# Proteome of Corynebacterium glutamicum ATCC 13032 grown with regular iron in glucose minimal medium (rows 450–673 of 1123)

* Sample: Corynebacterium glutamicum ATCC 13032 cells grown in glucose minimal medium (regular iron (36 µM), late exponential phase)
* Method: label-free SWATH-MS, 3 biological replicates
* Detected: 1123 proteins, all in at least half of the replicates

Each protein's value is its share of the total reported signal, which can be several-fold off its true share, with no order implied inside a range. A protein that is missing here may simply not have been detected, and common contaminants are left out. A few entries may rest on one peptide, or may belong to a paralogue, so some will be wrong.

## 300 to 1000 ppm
* 62389083_group_cg0233,, hypothetical protein cg0233
* 62389088_group_cg0239,, hypothetical protein cg0239
* 62389153_group_cg0310, katA, catalase
* 62389245_group_cg0417, capD, probable dTDP-glucose 4,6-dehydratase transmembrane protein
* 62389318_group_cg0498, hemC, porphobilinogen deaminase
* 62389372_group_cg0561, secE, translocase
* 62389427_group_cg0625,, secreted protein
* 62389534_group_cg0745, NAD-dependent deacetylase
* 62389547_group_cg0759, prpD2, propionate catabolism protein PRPD
* 62389560_group_cg0773,, putative exodeoxyribonuclease
* 62389570_group_cg0783,, hypothetical protein cg0783
* 62389627_group_cg0845,, superfamily II DNA_RNA helicase, SNF2 family
* 62389717_group_cg0947,, hypothetical protein cg0947
* 62389876_group_cg1123, greA, transcription elongation factor GreA
* 62390022_group_cg1283, aroE, shikimate 5-dehydrogenase
* 62390031_group_cg1292,, flavin-containing monooxygenase 3
* 62390148_group_cg1423,, putative oxidoreductase (related to aryl-alcohol dehydrogenase)
* 62390202_group_cg1492, gpsA, NAD(P)H-dependent glycerol-3-phosphate dehydrogenase
* 62390244_group_cg1538,, dephospho-CoA kinase
* 62390496_group_cg1817, pyrR, pyrimidine regulatory protein PyrR
* 62390827_group_cg2178, nusA, transcription elongation factor NusA
* 62390847_group_cg2198,, map2, methionine aminopeptidase
* 62390876_group_cg2236, thiE, thiamine-phosphate pyrophosphorylase
* 62390911_group_cg2275,, putative F0F1-type ATP synthase b subunit
* 62390991_group_cg2363,, hypothetical protein cg2363
* 62390997_group_cg2369, murG, N-acetylglucosaminyl transferase
* 62391126_group_cg2510,, era, GTP-binding protein Era
* 62391202_group_cg2591, dkgA, 2,5-diketo-D-gluconic acid reductase
* 62391364_group_cg2781, nrdF, ribonucleotide-diphosphate reductase beta subunit
* 62391479_group_cg2923,, putative rRNA methyltransferase TRMH family
* 62391545_group_cg2999,, putative ferredoxin reductase
* 62391709_group_cg3177, pccB, propionyl-CoA carboxylase beta chain
* 62391939_group_cg3424, cwlM, N-acetymuramyl-L-alanine amidase

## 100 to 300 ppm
* 62388925_group_cg0044, rbsB, ABC transporter_periplasmic D-ribose-binding protein
* 62388942_group_cg0064,, hypothetical protein cg0064
* 62388994_group_cg0129, putA, proline dehydrogenase_delta-1-pyrroline-5-carboxylate dehydrogenase
* 62388995_group_cg0131,, putative oxidoreductase
* 62389030_group_cg0173,, hypothetical protein cg0173
* 62389042_group_cg0185, glyoxalase_bleomycin resistance protein_dioxygenas
* 62389057_group_cg0203, iolE, 2-Keto-myo-inositol dehydratase
* 62389086_group_cg0237,, short chain dehydrogenase
* 62389124_group_cg0279, tyrA, prephenate dehydrogenase
* 62389140_group_cg0296, dnaZX, DNA polymerase III subunits gamma and tau
* 62389141_group_cg0297,, hypothetical protein cg0297
* 62389143_group_cg0299, cobQ, cobyric acid synthase
* 62389144_group_cg0300,, hypothetical tripeptide synthase involved in murein formation
* 62389178_group_cg0338,, hypothetical protein cg0338
* 62389187_group_cg0349,, metallo-beta-lactamase superfamily protein
* 62389218_group_cg0388, Zn-dependent hydrolase
* 62389219_group_cg0389,, short chain dehydrogenase
* 62389231_group_cg0402, rmlCD, dTDP-4-dehydrorhamnose 3,5-epimerase, dTDP-dehydrorhamnose reductase
* 62389238_group_cg0410,, putative prolyl endopeptidase
* 62389252_group_cg0424,, putative glycosyltransferase
* 62389261_group_cg0438,, putative glycosyltransferase
* 62389308_group_cg0488,, ppx1, exopolyphosphatase
* 62389310_group_cg0490, proC, pyrroline-5-carboxylate reductase
* 62389396_group_cg0589, ABC transporter, nucleotide binding_ATPase protein
* 62389417_group_cg0612,, dkg, 2,5-diketo-D-gluconic acid reductase
* 62389448_group_cg0649,, map1, methionine aminopeptidase
* 62389449_group_cg0650,, secreted protein
* 62389476_group_cg0680,, hypothetical protein cg0680
* 62389542_group_cg0754, metA, homoserine O-acetyltransferase
* 62389558_group_cg0771,, irp1, DtxR_iron regulated lipoprotein precursor, secrete
* 62389623_group_cg0841,, hypothetical protein cg0841
* 62389626_group_cg0844,, type II restriction enzyme, methylase subunit
* 62389637_group_cg0856, manA, mannose-6-phosphate isomerase
* 62389649_group_cg0870,, haloacid dehalogenase_epoxide hydrolase family
* 62389675_group_cg0896,, hypothetical protein cg0896
* 62389689_group_cg0910,, inositol monophosphatase
* 62389691_group_cg0913, prfB, peptide chain release factor 2
* 62389710_group_cg0938,, cold shock protein
* 62389744_group_cg0976, pcrA, ATP-dependent helicase PCRA
* 62389754_group_cg0987,, hypothetical protein cg0987
* 62389766_group_cg0999,, putative molybdenum cofactor biosynthesis protein
* 62389778_group_cg1012,, cyclomaltodextrinase
* 62389806_group_cg1045,, hypothetical protein cg1045
* 62389809_group_cg1049,, enoyl-CoA hydratase
* 62389819_group_cg1060, prfC, putative peptide chain release factor 3
* 62389860_group_cg1106,, hypothetical protein cg1106
* 62389887_group_cg1136,, hypothetical protein cg1136
* 62389945_group_cg1203, Mg-chelatase subunit ChlI
* 62389966_group_cg1226, pobB, 4-hydroxybenzoate 3-monooxygenase
* 62389986_group_cg1246,, hypothetical protein cg1246
* 62389990_group_cg1250, mshB, deacetylase
* 62389998_group_cg1259, dapD2, similar to tetrahydrodipicolinate N-succinyltransferase
* 62390013_group_cg1274,, mrp, ATPase involved in chromosome partitioning
* 62390025_group_cg1286,, hypothetical protein cg1286
* 62390058_group_cg1322,, hypothetical protein cg1322
* 62390077_group_cg1344, narG, nitrate reductase 2, alpha subunit
* 62390101_group_cg1369, atpC, ATP synthase subunit epsilon
* 62390107_group_cg1375,, putative thioredoxin
* 62390131_group_cg1401, ligA, DNA ligase
* 62390136_group_cg1408,, hypothetical protein cg1408
* 62390141_group_cg1413,, secreted sugar-binding protein
* 62390174_group_cg1456,, predicted signal-transduction protein containing cAMP-binding and CBS domain
* 62390212_group_cg1502, ABC-type polar amino acid transport system, ATPase component
* 62390237_group_cg1525, polA, DNA polymerase I
* 62390257_group_cg1553,, predicted nucleoside-diphosphate-sugar epimerase
* 62390261_group_cg1560, uvrA, excinuclease ABC subunit A
* 62390264_group_cg1564, rpmI, 50S ribosomal protein L35
* 62390273_group_cg1573, tsnR, 23S ribosomal RNA methyltransferase
* 62390280_group_cg1581, argJ, bifunctional ornithine acetyltransferase_N-acetylglutamate synthase protein
* 62390284_group_cg1585, argR, arginine repressor
* 62390293_group_cg1597,, hypothetical protein cg1597
* 62390294_group_cg1598,, sugar phosphatase of the HAD superfamily
* 62390299_group_cg1603,, hypothetical protein cg1603
* 62390300_group_cg1604, Ortholog of M. tub. outer membrane protein, porin
* 62390301_group_cg1606, pyrG, CTP synthetase
* 62390308_group_cg1613, sseA2, rhodanese-related sulfurtransferase
* 62390312_group_cg1617, GTP-binding protein EngA
* 62390323_group_cg1629, secA2, translocase
* 62390361_group_cg1671,, putative membrane-associated GTPase
* 62390362_group_cg1672, ppmC, polyprenol-phosphate-mannose synthase domain 1
* 62390379_group_cg1691, ATPase of the AAA+ class
* 62390380_group_cg1692, pimT, SAM-dependent methyltransferase involved in tRNA-Met maturation
* 62390381_group_cg1693, pepC, putative aminopeptidase 2
* 62390387_group_cg1699, hisE, phosphoribosyl-ATP pyrophosphatase
* 62390401_group_cg1713, pyrD, dihydroorotate dehydrogenase
* 62390406_group_cg1718,, phospholipid-binding protein
* 62390410_group_cg1724, meaB, accessory protein of methylmalonylCoA mutase
* 62390415_group_cg1730,, secreted protease subunit, stomatin_prohibitin homolog
* 62390419_group_cg1734, hemH, ferrochelatase precursor
* 62390443_group_cg1760, sufU, cysteine desulfhydrase
* 62390459_group_cg1779, opcA, putative subunit of glucose-6-P dehydrogenase
* 62390472_group_cg1793,, hypothetical protein cg1793
* 62390473_group_cg1794,, hypothetical protein cg1794
* 62390481_group_cg1802,, fmu, putative 16S rRNA m(5)C 967 methyltransferase
* 62390483_group_cg1804,, def, peptide deformylase
* 62390493_group_cg1814, carA, carbamoyl-phosphate synthase small subunit
* 62390505_group_cg1828, aroK, shikimate kinase
* 62390506_group_cg1829, aroC, chorismate synthase
* 62390514_group_cg1837,, holliday junction resolvase-like protein
* 62390529_group_cg1853, glpD, glycerol-3-phosphate dehydrogenase
* 62390655_group_cg1996, cglIM, modification methylase
* 62390710_group_cg2052,, putative secreted protein
* 62390739_group_cg2080,, hypothetical protein cg2080
* 62390741_group_cg2083,, dxs, 1-deoxy-D-xylulose-5-phosphate synthase
* 62390742_group_cg2084,, putative RNA methyltransferase
* 62390761_group_cg2104, galE, UDP-glucose 4-epimerase
* 62390764_group_cg2107,, superfamily II DNA or RNA helicase
* 62390770_group_cg2114, lexA, LexA repressor
* 62390780_group_cg2126
* 62390805_group_cg2155,, hypothetical protein cg2155
* 62390813_group_cg2163, dapB, dihydrodipicolinate reductase
* 62390824_group_cg2175, rbfA, ribosome-binding factor A
* 62390843_group_cg2194,, gor, dihydrolipoamide dehydrogenase
* 62390856_group_cg2211,, hypothetical protein cg2211
* 62390899_group_cg2262, ftsY, signal recognition particle GTPase
* 62390900_group_cg2263,, hypothetical protein cg2263
* 62390929_group_cg2297, hisF, imidazole glycerol phosphate synthase subunit HisF
* 62390932_group_cg2300, hisH, imidazole glycerol phosphate synthase subunit HisH
* 62390936_group_cg2304, hisC, histidinol-phosphate aminotransferase
* 62390942_group_cg2310, glgX, glycogen debranching enzyme
* 62390951_group_cg2321, DNA polymerase III epsilon subunit or related 3'-5' exonuclease
* 62390970_group_cg2342,, dehydrogenase
* 62390976_group_cg2348,, putative secreted protein
* 62391005_group_cg2377, mraW, S-adenosyl-methyltransferase
* 62391024_group_cg2398, plsC, 1-acyl-sn-glycerol-3-phosphate acetyltransferase
* 62391042_group_cg2417,, short chain dehydrogenase
* 62391056_group_cg2432, MUTT_NUDIX family protein
* 62391069_group_cg2447, glnA2, glutamine synthetase 2
* 62391071_group_cg2450,, putative pyridoxine biosynthesis enzyme
* 62391091_group_cg2470,, secreted ABC transporter substrate-binding protein
* 62391095_group_cg2473, acpM, acyl carrier protein (ACP)
* 62391107_group_cg2487,, hypothetical protein cg2487
* 62391116_group_cg2496,, putative secreted protein
* 62391144_group_cg2529, treS, trehalose synthase (maltose alpha-D-glucosyltransferase)
* 62391150_group_cg2536, metC, cystathionine beta-lyase
* 62391152_group_cg2538,, alkanal monooxygenase alpha chain
* 62391184_group_cg2571, lepA, GTP-binding protein LepA
* 62391193_group_cg2581,, putative fructose-2,6-bisphosphatase
* 62391199_group_cg2588, proB, gamma-glutamyl kinase
* 62391200_group_cg2589,, predicted GTPase
* 62391221_group_cg2611, hscA, molecular chaperone, HSP70 family
* 62391241_group_cg2631, pcaH, protocatechuate dioxygenase beta subunit
* 62391245_group_cg2636, catA1, catechol 1,2-dioxygenase
* 62391285_group_cg2686,, bacterial regulatory proteins, TetR family
* 62391328_group_cg2736,, bcp, probable bacterioferritin comigratory oxidoreductase
* 62391341_group_cg2753,, rph, ribonuclease PH
* 62391348_group_cg2761,, metal-dependent hydrolase of the beta-lactamase superfamily III
* 62391354_group_cg2770,, hypothetical protein cg2770
* 62391363_group_cg2780, ctaD, probable cytochrome C oxidase polypeptide subunit
* 62391375_group_cg2794,, hypothetical protein cg2794
* 62391392_group_cg2812, ABC-type transport system, involved in lipoprotein release, ATPase component
* 62391403_group_cg2836, sucD, succinyl-CoA synthetase alpha subunit
* 62391404_group_cg2837, sucC, succinyl-CoA synthetase subunit beta
* 62391414_group_cg2847, mshD, acetyltransferease
* 62391430_group_cg2867,, gpx, glutathione peroxidase
* 62391435_group_cg2874, hemH, phosphoribosylaminoimidazole-succinocarboxamide synthase
* 62391438_group_cg2877, avtA, aminotransferase, uses alanine, keto-isovalerate and ketobutyrate
* 62391459_group_cg2903,, hypothetical protein predicted by Glimmer
* 62391480_group_cg2924, cysS, cysteinyl-tRNA synthetase
* 62391490_group_cg2937, ABC-type dipeptide_oligopeptide_nickel transport system, secreted component
* 62391499_group_cg2946, CarD-like transcriptional regulator
* 62391533_group_cg2984, ftsH, cell-division protein (ATP-dependent Zn metallopeptidase)
* 62391546_group_cg3000,, rhodanese-related sulfurtransferase
* 62391558_group_cg3016,, hypothetical protein cg3016
* 62391563_group_cg3021,, hypothetical protein cg3021
* 62391595_group_cg3054, purT, 5'-phosphoribosylglycinamide transformylase
* 62391608_group_cg3071, pyrE, orotate phosphoribosyltransferase
* 62391652_group_cg3116, cysH, phosphoadenosine-phosphosulfate reductase
* 62391654_group_cg3118, cysI, sulfite reductase (hemoprotein)
* 62391667_group_cg3132,, hypothetical protein cg3132
* 62391692_group_cg3159,, universal stress protein UspA or related nucleotide-binding proteins
* 62391704_group_cg3172, trmB, tRNA (guanine-N(7)-)-methyltransferase
* 62391714_group_cg3182,, cop1, trehalose corynomycolyl transferase
* 62391721_group_cg3192,, putative secreted or membrane protein
* 62391729_group_cg3200,, acyltransferase family protein
* 62391736_group_cg3207, pheA, prephenate dehydratase
* 62391750_group_cg3223, NADPH-dependent FMN reductase
* 62391773_group_cg3247, cgtR11, putative two component response regulator
* 62391779_group_cg3253, mcbR, TetR-type transcriptional regulator of sulfur metabolism
* 62391787_group_cg3263,, hypothetical protein cg3263
* 62391801_group_cg3277,, uncharacterized ACR, double-stranded beta-helix domain
* 62391829_group_cg3307,, ssb, single-strand DNA-binding protein
* 62391834_group_cg3313, mrcB, membrane carboxypeptidase, penicillin-binding protein
* 62391846_group_cg3325,, hypothetical protein cg3325
* 62391885_group_cg3366, rmpA, putative ribitol-specific enzyme II of PTS system
* 62391921_group_cg3404, ABC-type cobalamin_Fe3+-siderophores transport system, secreted component
* 62391925_group_cg3409, thiD2, phosphomethylpyrimidine kinase
* 62391938_group_cg3423, trxC, thioredoxin
* 62391941_group_cg3426, parB, predicted transcriptional regulator involved in chromosome patitioning
* 62391942_group_cg3427, parA1, ATPase involved in chromosome partitioning
* 62391943_group_cg3428, gidB, glucose-inhibited division protein B